**PF3D7_1012300 Cytochrome b-c1 complex subunit 7, putative in Plasmodium falciparum**

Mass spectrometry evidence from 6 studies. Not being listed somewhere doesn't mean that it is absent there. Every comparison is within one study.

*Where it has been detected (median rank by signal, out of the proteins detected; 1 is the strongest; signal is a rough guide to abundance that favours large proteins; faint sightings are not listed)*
stage V gametocytes [rank 440 of 2300 (1 study)]
cultured cells [rank 710 of 3800 (2 studies, 250 to 1200)]
cultured cells (Plasmodium falciparum with Homo sapiens) [rank 640 of 2600 (1 study)]
gametocytes [rank 1000 of 4300 (1 study)]
asexual blood stage (Plasmodium falciparum with Homo sapiens) [rank 2800 of 5900 (1 study)]

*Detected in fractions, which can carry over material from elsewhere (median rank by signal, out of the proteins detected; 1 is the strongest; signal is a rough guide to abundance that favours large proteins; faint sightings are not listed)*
gametocytes, 35-45% sucrose fraction [rank 19 of 1700 (1 study)]
gametocytes, 45-60% sucrose fraction [rank 47 of 1700 (1 study)]
gametocytes, 25-35% sucrose fraction [rank 160 of 1600 (1 study)]

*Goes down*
GD1 knockout vs wild type, day 5 — Plasmodium falciparum gametocytes in cultured human red blood cells — 1.7x (n=5)